**At2g34750 (RNA polymerase I specific transcription initiation factor RRN3 protein), Arabidopsis thaliana [Q8L643]**

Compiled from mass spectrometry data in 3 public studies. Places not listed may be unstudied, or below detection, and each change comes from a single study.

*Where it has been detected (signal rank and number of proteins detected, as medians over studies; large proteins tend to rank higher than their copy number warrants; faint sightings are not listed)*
whole plant	#6300 of 10000 (1 study)

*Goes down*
seeds of Arabidopsis thaliana accession Cvi-0 vs seeds of Arabidopsis thaliana accession Col-0 | Cvi-0 vs Col-0, imbibed seeds, monosomal fraction | 3.1x (n=3)

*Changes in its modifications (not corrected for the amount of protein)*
S609 phosphorylation (AT2G34750): Arabidopsis thaliana suspension cell cultures | phosphite vs phosphate-starved | 1.9x higher (n=3)